**Rattus norvegicus Surf6 (Surfeit 6) [Q5BJZ4]**

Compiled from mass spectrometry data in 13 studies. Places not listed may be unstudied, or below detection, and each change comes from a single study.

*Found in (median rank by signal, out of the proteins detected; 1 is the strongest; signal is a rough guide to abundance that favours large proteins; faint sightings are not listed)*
R28 cells — no. 1100 of 4200 (1 study)
heart primordium — no. 2400 of 7200 (1 study)
INS-1 cells — no. 2400 of 5000 (1 study)
bone marrow mesenchymal stromal cells — no. 3000 of 7300 (1 study)
primitive heart tube — no. 3100 of 7100 (1 study)
atrial cardiomyocytes — no. 2400 of 4400 (1 study)
INS-1E cells — no. 4000 of 10000 (1 study)
cardiomyocytes — no. 3300 of 5500 (1 study)
heart — no. 4200 of 6700 (1 study)
glomerulus — no. 4100 of 6200 (1 study)

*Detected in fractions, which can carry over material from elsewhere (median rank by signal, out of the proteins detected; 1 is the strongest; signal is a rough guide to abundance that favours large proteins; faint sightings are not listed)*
INS-1E cells, nucleus — no. 770 of 9300 (1 study)
L6 myoblasts, membranes — no. 1100 of 6200 (1 study)

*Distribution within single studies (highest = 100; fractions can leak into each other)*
fractions of INS-1E cells: nucleus 100, whole 7, membranes 3

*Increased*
bile acid diet (1% w/w, 10 days) vs control diet [colonic epithelial cells isolated from male Wistar Munich rats]: 1.5x (n=5)
Tbx18 transduction vs GFP transduction [neonatal rat ventricular myocytes in culture]: 1.3x (n=5)

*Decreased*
1 day of differentiation vs undifferentiated myoblasts [membrane-enriched fraction of rat L6 myoblast cell line differentiated into myotubes]: 1.3x (n=3)
3 days of differentiation vs undifferentiated myoblasts [membrane-enriched fraction of rat L6 myoblast cell line differentiated into myotubes]: 2x (n=3)
7-day myotubes vs undifferentiated myoblasts [membrane-enriched fraction of rat L6 myoblast cell line differentiated into myotubes]: 2.1x (n=3)

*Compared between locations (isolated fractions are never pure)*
defect callus with scaffold vs contralateral bone, diabetic rats, 21 days [femoral bone tissue of rats]: 1.7x higher (n=4)
membrane fraction vs total lysate [Rattus norvegicus INS-1E cells]: 2.5x lower (n=3)
nucleus vs total lysate [Rattus norvegicus INS-1E cells]: 14x higher (n=3)